Title: Proteome change at fertilization in the mouse, 1-cell embryo vs metaphase II oocyte

Mature mouse eggs at metaphase II were compared with fertilized 1-cell embryos, both with the zona pellucida removed, by whole-embryo label-free proteomics. Fertilization triggers exocytosis of cortical granules, whose contents modify the zona pellucida to block further sperm entry.

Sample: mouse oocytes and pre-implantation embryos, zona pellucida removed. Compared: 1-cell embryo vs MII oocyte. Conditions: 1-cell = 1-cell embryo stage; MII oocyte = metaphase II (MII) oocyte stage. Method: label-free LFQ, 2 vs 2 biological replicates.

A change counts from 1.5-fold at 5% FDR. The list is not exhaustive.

Of 1125 proteins tested, none was higher and 2 lower in “1-cell” than in “MII oocyte”.

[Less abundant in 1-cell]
• Plat [12-fold, 2/2 agree]
• Astl [7.5-fold, 2/2 agree]

Ovastacin (Astl) and tissue-type plasminogen activator (Plat), which fall, are both secreted at egg activation: ovastacin is a cortical granule protease that cleaves the zona protein ZP2, and Plat is also released from the egg around fertilization. Their loss from zona-free embryos is consistent with that release.